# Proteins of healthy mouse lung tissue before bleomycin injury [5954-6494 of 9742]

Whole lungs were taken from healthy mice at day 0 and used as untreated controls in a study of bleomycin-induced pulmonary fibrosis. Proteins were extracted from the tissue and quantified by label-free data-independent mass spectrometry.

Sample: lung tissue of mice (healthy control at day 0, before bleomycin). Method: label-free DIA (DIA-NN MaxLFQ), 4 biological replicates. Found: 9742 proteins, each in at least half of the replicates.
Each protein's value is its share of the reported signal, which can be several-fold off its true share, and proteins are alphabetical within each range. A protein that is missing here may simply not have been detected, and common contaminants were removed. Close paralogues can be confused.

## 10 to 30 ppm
- Aftph
- Ak4
- Alg11
- Ankib1
- Ankrd13c
- Arl2bp
- Atp13a3
- Bbs1
- Brd2
- Ca13
- Casd1
- Ccm2
- Ccnt1
- Cdcp1
- Cilk1
- Cln5
- Cpox
- Cwc25
- Ddx27
- Dgkd
- Dnmt3a
- Dzip1l
- Eef2k
- Ergic2
- Erich3
- Fhip1b
- Gimap7
- Golt1b
- Gpr108
- H2-Ob
- Ifit2
- Ift56
- Ighv5-16
- Ikbip
- Map2k7
- Mpzl1
- Ndufb5
- Nfic
- Nob1
- Npm3
- Nsmaf
- Nudt18
- Otulin
- Pcdh18
- Pde4d
- Pde8b
- Pex2
- Phospho1
- Pip5k1a
- Prickle1
- Prkg2
- Psme3
- Pym1
- Rapgef1
- Rbpj
- Rps6kc1
- Rsph9
- Rsrc1
- Sbno1
- Sdk1
- Secisbp2l
- Sema3f
- Setdb1
- Slc17a5
- Slc25a15
- Slc25a23
- Spock2
- Taok2
- Tmem243
- Top2a
- Traf2
- Tulp3
- Txlng
- Ubash3b
- Uimc1
- Unc80
- Unk
- Utp6
- Vrk2
- Vwa3a
- Wdr20
- Whr1
- Xrcc1

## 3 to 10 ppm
- 5031439G07Rik
- 9930111J21Rik2
- Aars2
- Abcc5
- Actr8
- Adcy5
- Ago3
- Agpat1
- Ak7
- Ak8
- Akap11
- Aldh3b2
- Aldob
- Alg14
- Alkbh3
- Amotl1
- Anapc10
- Anapc7
- Ankrd33b
- Ankrd35
- Anp32e
- Ap5z1
- Arhgap10
- Arhgap4
- Asb6
- Atm
- Atn1
- Atp13a4
- Atp1b2
- Atxn1
- Atxn1l
- B4galt1
- B4galt7
- Bloc1s1
- Brap
- Brip1os
- Brpf1
- Brpf3
- Camsap3
- Card10
- Cbll1
- Ccdc134
- Ccdc17
- Ccdc40
- Ccnyl1
- Cd14
- Cd163
- Cd84
- Cdc37l1
- Cenpb
- Cep250
- Cep57
- Cep78
- Cep97
- Cerk
- Cfap300
- Cfap91
- Chka
- Chl1
- Chpf2
- Chst2
- Cimap1b
- Cldnd1
- Clk3
- Cmip
- Cmya5
- Cnot4
- Col4a1
- Col6a6
- Coq3
- Coq5
- Coq6
- Coro2a
- Crbn
- Crebbp
- Crmp1
- Crtc2
- Ctsf
- Ctu2
- Cuedc2
- Cxxc1
- Cyp4f13
- Cyth1
- Cyth4
- D17h6s53e
- Dcaf6
- Dchs1
- Dctpp1
- Dcun1d5
- Ddhd1
- Ddr1
- Ddx20
- Ddx56
- Dennd4b
- Derpc
- Dgka
- Dhx34
- Dhx57
- Dhx58
- Dnah14
- Dnajc16
- Dnmbp
- Dph5
- Dstyk
- Edc3
- Ehmt1
- Ehmt2
- Eif3m
- Eif4e2
- Eif4enif1
- Emsy
- Enpp1
- Epha1
- Eri1
- Esf1
- Exoc3l2
- Exosc1
- Ext2
- F12
- F13b
- F7
- Fam110a
- Fam174b
- Fam3a
- Fam50a
- Fam91a1
- Farp2
- Fastkd2
- Fbxl18
- Fbxo45
- Foxp1
- Frs2
- Fuca2
- Fxyd5
- Gabpb2
- Gatd1
- Gga3
- Ggt5
- Ghdc
- Gimap9
- Gpatch8
- Gpcpd1
- Gpn3
- Grb10
- Grwd1
- H2-M3
- Habp4
- Haus6
- Hdac4
- Heph
- Hgh1
- Hook1
- Hrc
- Hspbap1
- Htr2a
- Icoslg
- Ighv1-76
- Ikbkg
- Imp4
- Impact
- Inafm2
- Irf6
- Irs2
- Itgb2l
- Itm2c
- Itpka
- Jak3
- Jpt1
- Kdm2a
- Khnyn
- Kiaa0319l
- Kidins220
- Klhdc4
- Klhl26
- Kmt2a
- Krr1
- Lias
- Lpin1
- Lrch2
- Lrrc1
- Lsm4
- Lsr
- Ly75
- Malt1
- Mapkapk3
- Mbd1
- mCG_52023
- Mcur1
- Mdfic
- Mdn1
- Me3
- Med15
- Med16
- Med17
- Meis1
- Mff
- Mfsd5
- Mgst1
- Mib2
- Mief1
- Mif4gd
- Mindy4
- Mipep
- Mitd1
- Mknk1
- Mlh1
- Mlip
- Morc2a
- Mrpl10
- Mrpl19
- Mrpl41
- Mrpl9
- Mrps12
- Msantd2
- Msto1
- Mterf2
- Mtif2
- Myd88
- Mylk3
- Myorg
- N4bp3
- Naa16
- Naa30
- Nabp2
- Nacc1
- Nadsyn1
- Nagpa
- Ncoa2
- Ndufaf4
- Nectin3
- Nedd9
- Nfat5
- Ngef
- Nin
- Nip7
- Nipa1
- Nkapd1
- Nmnat1
- Nol11
- Nol9
- Nop9
- Notch1
- Nox4
- Npr2
- Nsmce3
- Nubp1
- Nubp2
- Nupl2
- Oas1a
- Odad4
- Ofd1
- Olfm4
- Opcml
- Ophn1
- Osbpl10
- Osmr
- Patl1
- Paxbp1
- Pcdhgb1
- Pcolce2
- Pde4dip
- Pelo
- Pfkfb3
- Pgap2
- Pglyrp2
- Pgpep1
- Phf14
- Phkg2
- Phlpp1
- Phrf1
- Phyh
- Phykpl
- Pik3cd
- Plat
- Plau
- Plekhh3
- Plxna2
- Pm20d1
- Pmm1
- Pnisr
- Pnmt
- Poc1a
- Poc1b
- Pold2
- Polr1d
- Polr2h
- Polr3c
- Pop1
- Ppig
- Ppil2
- Ppm1m
- Ppp1r16a
- Prf1
- Prmt3
- Prom1
- Prr14
- Ptp4a1
- Ptpn2
- Pttg1ip
- Pus1
- Q80X32 UPF0461 protein C5orf24 homolog
- Qrsl1
- Rab11fip5
- Rab3c
- Rab3il1
- Rabgap1l
- Rabl2
- Rai1
- Rap1gap2
- Rapgef4
- Rapgef6
- Rasa4
- Rasl12
- Rb1cc1
- Rbm12b1
- Rbmx2
- Rell1
- Retsat
- Rfc1
- Rfc3
- Rfesd
- Rflnb
- Rftn2
- Rin1
- Riok3
- Rmnd5a
- Rnaseh2b
- Rnf113a2
- Rnf220
- Ror1
- Rpgrip1l
- Rprd1a
- Rps6kb2
- Rsrc2
- Rtp4
- Rufy2
- Runx1t1
- S100a16
- S1pr1
- Saal1
- Sacs
- Samd4a
- Sap30l
- Scai
- Scamp2
- Scarf1
- Sco2
- Scyl3
- Sdhd
- Sdsl
- Selenbp2
- Selenon
- Sell
- Sfr1
- Sh2b1
- Sh3yl1
- Sik2
- Sirt1
- Slc16a10
- Slc22a3
- Slc25a31
- Slc25a32
- Slc26a11
- Slc26a2
- Slc29a3
- Slc41a3
- Slc44a4
- Slc49a4
- Slc7a2
- Slc7a5
- Slc7a6os
- Slit2
- Smg6
- Smg8
- Smug1
- Snrpd1
- Snx21
- Sox5
- Spag1
- Spag17
- Speg
- Sqstm1
- St14
- St3gal4
- St6galnac2
- Stard5
- Steep1
- Stk11
- Strada
- Strbp
- Sult1a1
- Sult5a1
- Syf2
- Syn2
- Taf12
- Taf7
- Tarbp2
- Tbc1d22b
- Tbc1d4
- Tctn2
- Tdrp
- Tekt4
- Thap12
- Thoc7
- Thsd1
- Timm9
- Tle1
- Tm7sf2
- Tmem104
- Tmem175
- Tmem177
- Tmem181a
- Tmem259
- Tmem41b
- Tmem67
- Tmppe
- Tnc
- Tomm22
- Traf3
- Trmt6
- Trpm4
- Tsr1
- Ttc33
- Ttc5
- Ubr7
- Uri1
- Usp34
- Usp46
- Utp20
- Utp3
- Vldlr
- Vma22
- Vps54
- Vwa1
- Wdfy2
- Wdr24
- Wdr3
- Wdr70
- Xiap
- Xirp2
- Xpnpep3
- Xpo6
- Zbtb2
- Zbtb20
- Zbtb45
- Zc3h4
- Zcchc24
- Zdhhc17
- Zfand2b
- Zfp180
- Zfp292
- Zfp36l1
- Zfp384
- Zfp91
- Zmat2
- Zmiz1
- Zmym3
- Znf346